## Large ribosomal subunit protein eL33 (Rpl35al5), Rattus norvegicus

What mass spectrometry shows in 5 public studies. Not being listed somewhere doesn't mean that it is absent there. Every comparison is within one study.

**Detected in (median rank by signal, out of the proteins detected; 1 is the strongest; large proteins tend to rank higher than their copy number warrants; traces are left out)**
• Sertoli cells | no. 390 of 4400 (1 study)
• spermatocytes | no. 500 of 4300 (1 study)
• spermatids | no. 580 of 4200 (1 study)
• periodontal ligament | no. 270 of 600 (1 study)
• liver microtissues | no. 340 of 880 (1 study)
• cerebral cortex | no. 880 of 3900 (1 study)

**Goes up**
• right cerebral cortex of adult rats; MCAO with 7 days reperfusion vs sham: 1.8-fold (n=4)

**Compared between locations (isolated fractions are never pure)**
• Rattus norvegicus brain; synaptic vesicle fraction vs synaptosome fraction: 3.7-fold higher (n=3)